## Trichodesmium erythraeum IMS101 proteome under iron–phosphorus co-limitation versus phosphorus limitation alone, high-CO2-selected lines

Trichodesmium erythraeum IMS101 is a filamentous marine cyanobacterium that fixes atmospheric nitrogen. Here it was compared after about seven years of selection at 750 ppm CO2. Co-limited cultures were grown for about a year at low iron and low phosphate (10 nM Fe, 0.25 µM phosphate). Phosphorus-limited cultures came from the same co-limited lines after iron was restored to 250 nM and were grown for about two further months, so this comparison shows the added effect of iron scarcity.

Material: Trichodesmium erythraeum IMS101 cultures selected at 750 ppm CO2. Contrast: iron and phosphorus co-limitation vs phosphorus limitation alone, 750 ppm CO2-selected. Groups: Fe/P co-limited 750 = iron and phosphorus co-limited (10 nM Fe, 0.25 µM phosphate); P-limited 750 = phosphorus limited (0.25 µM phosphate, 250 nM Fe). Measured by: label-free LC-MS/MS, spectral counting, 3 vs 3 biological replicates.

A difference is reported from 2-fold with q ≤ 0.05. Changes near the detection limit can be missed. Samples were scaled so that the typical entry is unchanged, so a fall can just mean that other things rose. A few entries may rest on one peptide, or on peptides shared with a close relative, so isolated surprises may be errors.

Of 1906 proteins compared, 8 were higher and 1 lower in “Fe/P co-limited 750” than in “P-limited 750”.

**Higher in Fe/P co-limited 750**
gi|113474669 (5-methyltetrahydropteroyltriglutamate/homocysteine S-methyltransferase): 4.2x
gi|113475370 (fructose-bisphosphate aldolase): 2.2x
gi|113477275 (beta-ketoacyl synthase): 2x

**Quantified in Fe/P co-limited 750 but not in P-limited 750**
gi|113476538 (amino acid adenylation domain-containing protein): 3/3 replicates
gi|113474666 (putative iron-sulfur cluster-binding protein): 3/3 replicates
gi|113476540 (D-alanine--D-alanine ligase): 3/3 replicates
gi|113476111 (methionine synthase): 3/3 replicates
gi|113475085 (type 11 methyltransferase): 3/3 replicates

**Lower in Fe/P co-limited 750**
gi|113477691 (Ferritin and Dps): 5.4x

Ferritin/Dps, an iron-storage protein, is more than five-fold lower when iron is also limiting. Both methionine synthase forms (MetE and the methionine synthase entry) are higher or detected only under co-limitation, as is a putative iron-sulfur cluster-binding protein. The phosphorus-limited samples yielded somewhat fewer identifications, so some proteins seen only under co-limitation may simply sit near the detection limit.